Title: Proteins in conditioned medium from untreated human coronary artery smooth muscle cells (1 to 256 of 768)

Primary human coronary artery smooth muscle cells were kept for 24 hours in serum-free basal medium, and the medium they conditioned was collected and analysed. Because the basal medium contains no serum or added growth factors, the proteins detected come from the cells themselves, either secreted or released from damaged cells.

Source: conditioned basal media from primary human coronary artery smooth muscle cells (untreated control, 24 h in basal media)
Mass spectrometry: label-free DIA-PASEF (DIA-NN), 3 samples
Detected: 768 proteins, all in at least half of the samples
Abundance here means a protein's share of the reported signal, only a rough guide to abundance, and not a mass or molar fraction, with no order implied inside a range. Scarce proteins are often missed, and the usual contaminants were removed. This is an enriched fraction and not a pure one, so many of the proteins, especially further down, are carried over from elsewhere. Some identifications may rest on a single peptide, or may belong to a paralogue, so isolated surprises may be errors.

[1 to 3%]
COL1A1 (Collagen alpha-1(I) chain)
COL1A2 (Collagen alpha-2(I) chain)
COL6A1 (Collagen alpha-1(VI) chain)
DCN (Decorin)
FN1 (Fibronectin)
GAPDH (Glyceraldehyde-3-phosphate dehydrogenase)
LDHA (L-lactate dehydrogenase A chain)
MIF (Macrophage migration inhibitory factor)
MMP2 (72 kDa type IV collagenase)
PGK1 (Phosphoglycerate kinase 1)
VCAN (Versican core protein)
VIM (Vimentin)

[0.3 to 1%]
ACTA2/POTEKP/ACTG1/… (Actin, aortic smooth muscle)
ACTG1/ACTB (Actin, cytoplasmic 2)
ALDOA (Fructose-bisphosphate aldolase A)
ANXA2/ANXA2P2 (Annexin A2)
BASP1 (Brain acid soluble protein 1)
BGN (Biglycan)
CALM1/CALM2/CALM3 (Calmodulin-1)
CALR (Calreticulin)
CD44 (CD44 antigen)
CFL1/CFL2 (Cofilin-1)
COL6A2 (Collagen alpha-2(VI) chain)
CTSB (Cathepsin B)
CTSD (Cathepsin D)
EEF1A1P5/EEF1A1 (Putative elongation factor 1-alpha-like 3)
EFEMP1 (EGF-containing fibulin-like extracellular matrix protein 1)
ENO1 (Alpha-enolase)
ENO2/ENO3/ENO1 (Gamma-enolase)
GNAO1/GNAI2/GNAI1/… (Guanine nucleotide-binding protein G(o) subunit alpha)
GPI (Glucose-6-phosphate isomerase)
GSTO1 (Glutathione S-transferase omega-1)
GSTP1 (Glutathione S-transferase P)
H4C1 (Histone H4)
HSF4 (Heat shock factor protein 4)
HSP90B1 (Endoplasmin)
HSPA2/HSPA8 (Heat shock-related 70 kDa protein 2)
HSPA5/HSPA1A/HSPA1L/… (Endoplasmic reticulum chaperone BiP)
HSPA8 (Heat shock cognate 71 kDa protein)
HSPG2 (Basement membrane-specific heparan sulfate proteoglycan core protein)
IGFBP7 (Insulin-like growth factor-binding protein 7)
IL6 (Interleukin-6)
KATNAL2 (Katanin p60 ATPase-containing subunit A-like 2)
LAMA4 (Laminin subunit alpha-4)
LAMB1 (Laminin subunit beta-1)
LAMC1 (Laminin subunit gamma-1)
LAMP1 (Lysosome-associated membrane glycoprotein 1)
LDHB/LDHA/LDHAL6A/… (L-lactate dehydrogenase B chain)
LGALS3BP (Galectin-3-binding protein)
MDH1 (Malate dehydrogenase, cytoplasmic)
MMP3 (Stromelysin-1)
MSN/EZR/RDX (Moesin)
NT5E (5'-nucleotidase)
P4HB (Protein disulfide-isomerase)
PDIA3 (Protein disulfide-isomerase A3)
PFN1 (Profilin-1)
PNP (Purine nucleoside phosphorylase)
PPIA (Peptidyl-prolyl cis-trans isomerase A)
PPIB (Peptidyl-prolyl cis-trans isomerase B)
PRDX1/PRDX2 (Peroxiredoxin-1)
PROCR (Endothelial protein C receptor)
PSAP (Prosaposin)
PSMA7 (Proteasome subunit alpha type-7)
PTX3 (Pentraxin-related protein PTX3)
RPS27A/UBA52/UBC/… (Ubiquitin-ribosomal protein eS31 fusion protein)
SPARC (SPARC)
SRGN (Serglycin)
TGFBI (Transforming growth factor-beta-induced protein ig-h3)
TIMP1 (Metalloproteinase inhibitor 1)
TPI1 (Triosephosphate isomerase)
TPM3/TPM2/TPM1/… (Tropomyosin alpha-3 chain)
YWHAQ/YWHAB/YWHAZ/… (14-3-3 protein theta)
YWHAZ (14-3-3 protein zeta/delta)

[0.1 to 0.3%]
ABI3BP (Target of Nesh-SH3)
ACTN4/ACTN1 (Alpha-actinin-4)
AGRN (Agrin)
ALCAM (CD166 antigen)
ANPEP (Aminopeptidase N)
ANXA1 (Annexin A1)
ANXA5 (Annexin A5)
ANXA6 (Annexin A6)
ARG1 (Arginase-1)
ARHGDIA (Rho GDP-dissociation inhibitor 1)
ARPC4 (Actin-related protein 2/3 complex subunit 4)
ATP1A3/ATP1A1/ATP1A2/… (Sodium/potassium-transporting ATPase subunit alpha-3)
AZGP1 (Zinc-alpha-2-glycoprotein)
BLMH (Bleomycin hydrolase)
C1S (Complement C1s subcomponent)
CDH13 (Cadherin-13)
CLTCL1/CLTC (Clathrin heavy chain 2)
COL3A1 (Collagen alpha-1(III) chain)
COL6A3 (Collagen alpha-3(VI) chain)
CS (Citrate synthase, mitochondrial)
CST3 (Cystatin-C)
CTSL (Procathepsin L)
DCBLD2 (Discoidin, CUB and LCCL domain-containing protein 2)
EEF2 (Elongation factor 2)
EIF4A1/EIF4A2 (Eukaryotic initiation factor 4A-I)
EIF6 (Eukaryotic translation initiation factor 6)
FANCM (Fanconi anemia group M protein)
FBLN5 (Fibulin-5)
FKBP10 (Peptidyl-prolyl cis-trans isomerase FKBP10)
FLNA (Filamin-A)
FLNB (Filamin-B)
FRMPD4 (FERM and PDZ domain-containing protein 4)
FSTL1 (Follistatin-related protein 1)
GAPDHS (Glyceraldehyde-3-phosphate dehydrogenase, testis-specific)
GDI1/GDI2 (Rab GDP dissociation inhibitor alpha)
GDI2 (Rab GDP dissociation inhibitor beta)
GGCT (Gamma-glutamylcyclotransferase)
GGH (Gamma-glutamyl hydrolase)
GPC1 (Glypican-1)
H1-4/H1-2/H1-3 (Histone H1.4)
H2AC18/H2AC12/H2AC6/… (Histone H2A type 2-A)
H2BC26/H2BC1/H2BC12/… (Histone H2B type 3-B)
HEXA (Beta-hexosaminidase subunit alpha)
HEXB (Beta-hexosaminidase subunit beta)
HSP90AA2P/HSP90AA1/HSP90AB1/… (Heat shock protein HSP 90-alpha A2)
HSP90AB1 (Heat shock protein HSP 90-beta)
HSPA1A/HSPA1B (Heat shock 70 kDa protein 1A)
HSPA4 (Heat shock 70 kDa protein 4)
ICAM1 (Intercellular adhesion molecule 1)
IGFBP6 (Insulin-like growth factor-binding protein 6)
ISLR (Immunoglobulin superfamily containing leucine-rich repeat protein)
ITGA2 (Integrin alpha-2)
ITGB1 (Integrin beta-1)
JUP (Junction plakoglobin)
KRT7/KRT75/KRT5 (Keratin, type II cytoskeletal 7)
LTA4H (Leukotriene A-4 hydrolase)
MAT2A (S-adenosylmethionine synthase isoform type-2)
MDH2 (Malate dehydrogenase, mitochondrial)
MMP1 (Interstitial collagenase)
MMP14 (Matrix metalloproteinase-14)
MT1E/MT2A/MT1M/… (Metallothionein-1E)
MVP (Major vault protein)
NME2/NME2P1/NME1 (Nucleoside diphosphate kinase B)
PAPPA (Pappalysin-1)
PARK7 (Parkinson disease protein 7)
PCOLCE (Procollagen C-endopeptidase enhancer 1)
PDIA4 (Protein disulfide-isomerase A4)
PEBP1 (Phosphatidylethanolamine-binding protein 1)
PGAM1 (Phosphoglycerate mutase 1)
PGD (6-phosphogluconate dehydrogenase, decarboxylating)
PKM (Pyruvate kinase PKM)
PLBD2 (Putative phospholipase B-like 2)
PLOD1 (Procollagen-lysine,2-oxoglutarate 5-dioxygenase 1)
PLS3 (Plastin-3)
PRDX6 (Peroxiredoxin-6)
PSMA3 (Proteasome subunit alpha type-3)
PSMA4 (Proteasome subunit alpha type-4)
PSMA5 (Proteasome subunit alpha type-5)
PSMA6 (Proteasome subunit alpha type-6)
PSMB2 (Proteasome subunit beta type-2)
PSMB4 (Proteasome subunit beta type-4)
RAB11A/RAB11B (Ras-related protein Rab-11A)
S100A11 (Protein S100-A11)
SAMD12 (Sterile alpha motif domain-containing protein 12)
SCGB1D2 (Secretoglobin family 1D member 2)
SDC4 (Syndecan-4)
SERPINF1 (Pigment epithelium-derived factor)
SH3BGRL3 (SH3 domain-binding glutamic acid-rich-like protein 3)
SLPI (Antileukoproteinase)
SOD1 (Superoxide dismutase [Cu-Zn])
SOD2 (Superoxide dismutase [Mn], mitochondrial)
SPOCK1 (Testican-1)
TAGLN2 (Transgelin-2)
TALDO1 (Transaldolase)
THBS1 (Thrombospondin-1)
TIMP2 (Metalloproteinase inhibitor 2)
TPM4 (Tropomyosin alpha-4 chain)
TUBA1B/TUBA1A/TUBA1C (Tubulin alpha-1B chain)
TUBA3E/TUBA3C/TUBA1A/… (Tubulin alpha-3E chain)
TUBB4B/TUBB4A/TUBB (Tubulin beta-4B chain)
TXN (Thioredoxin)
TXNRD1/TXNRD2 (Thioredoxin reductase 1, cytoplasmic)
ULBP2/RAET1G/RAET1L (UL16-binding protein 2)
VAT1 (Synaptic vesicle membrane protein VAT-1 homolog)
VCL (Vinculin)
VCP (Transitional endoplasmic reticulum ATPase)
WDR1 (WD repeat-containing protein 1)
YWHAB (14-3-3 protein beta/alpha)
YWHAE (14-3-3 protein epsilon)
YWHAG (14-3-3 protein gamma)

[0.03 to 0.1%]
ARCN1 (Coatomer subunit delta)
ARPC1B (Actin-related protein 2/3 complex subunit 1B)
ARPC5 (Actin-related protein 2/3 complex subunit 5)
AXL (Tyrosine-protein kinase receptor UFO)
BSG (Basigin)
CALU (Calumenin)
CAPNS1 (Calpain small subunit 1)
CAPZA1/CAPZA2 (F-actin-capping protein subunit alpha-1)
CBR1 (Carbonyl reductase [NADPH] 1)
CCN2 (CCN family member 2)
CCT8 (T-complex protein 1 subunit theta)
CD81 (CD81 antigen)
CDH2 (Cadherin-2)
CLIC1 (Chloride intracellular channel protein 1)
COL4A2 (Collagen alpha-2(IV) chain)
COTL1 (Coactosin-like protein)
CSF1 (Macrophage colony-stimulating factor 1)
CXCL1 (Growth-regulated alpha protein)
CYCS (Cytochrome c)
DKK3 (Dickkopf-related protein 3)
EEF1G (Elongation factor 1-gamma)
EFEMP2 (EGF-containing fibulin-like extracellular matrix protein 2)
ETF1 (Eukaryotic peptide chain release factor subunit 1)
FKBP9P1/FKBP9 (Putative FK506-binding protein 9-like protein)
FMN2 (Formin-2)
GLOD4 (Glyoxalase domain-containing protein 4)
GNAI2 (Guanine nucleotide-binding protein G(i) subunit alpha-2)
GNB1 (Guanine nucleotide-binding protein G(I)/G(S)/G(T) subunit beta-1)
GOLM1 (Golgi membrane protein 1)
GSN (Gelsolin)
HAL (Histidine ammonia-lyase)
HSPB1 (Heat shock protein beta-1)
HSPE1 (10 kDa heat shock protein, mitochondrial)
ITGA5 (Integrin alpha-5)
KIF3A (Kinesin-like protein KIF3A)
KPNB1 (Importin subunit beta-1)
LAMP2 (Lysosome-associated membrane glycoprotein 2)
LIF (Leukemia inhibitory factor)
LRRC59 (Leucine-rich repeat-containing protein 59)
LUM (Lumican)
MAN1A1 (Mannosyl-oligosaccharide 1,2-alpha-mannosidase IA)
NID2 (Nidogen-2)
NPC2 (NPC intracellular cholesterol transporter 2)
NPEPPSL1/NPEPPS (Puromycin-sensitive aminopeptidase-like protein)
PDCD6IP (Programmed cell death 6-interacting protein)
PGLS (6-phosphogluconolactonase)
PHB2 (Prohibitin-2)
PLEC (Plectin)
PRKCSH (Glucosidase 2 subunit beta)
PSMA1 (Proteasome subunit alpha type-1)
PSMA2 (Proteasome subunit alpha type-2)
PSMB5 (Proteasome subunit beta type-5)
PSMB6 (Proteasome subunit beta type-6)
PTGFRN (Prostaglandin F2 receptor negative regulator)
PTMA (Prothymosin alpha)
RAB1B/RAB13/RAB1C/… (Ras-related protein Rab-1B)
RAB35 (Ras-related protein Rab-35)
RAB7A (Ras-related protein Rab-7a)
RAC2/RAC1/RAC3 (Ras-related C3 botulinum toxin substrate 2)
RHOB/RHOA/RHOC (Rho-related GTP-binding protein RhoB)
RNH1 (Ribonuclease inhibitor)
RPLP0 (Large ribosomal subunit protein uL10)
RPLP2 (Large ribosomal subunit protein P2)
RPS3 (Small ribosomal subunit protein uS3)
S100A9 (Protein S100-A9)
SERPINE1 (Plasminogen activator inhibitor 1)
SRPX (Sushi repeat-containing protein SRPX)
THY1 (Thy-1 membrane glycoprotein)
TKT (Transketolase)
TPT1 (Translationally-controlled tumor protein)
UBE2V2/UBE2V1 (Ubiquitin-conjugating enzyme E2 variant 2)
UCHL1 (Ubiquitin carboxyl-terminal hydrolase isozyme L1)
YIPF3 (Protein YIPF3)

Values are each protein's share of the total signal in the medium, not absolute amounts. Extracellular matrix components rank high, including collagens I and VI, fibronectin, versican, decorin, SPARC and the gelatinase MMP2. Glycolytic enzymes such as GAPDH, phosphoglycerate kinase, lactate dehydrogenase and enolase also appear near the top, which is typical of intracellular proteins leaking into a conditioned medium.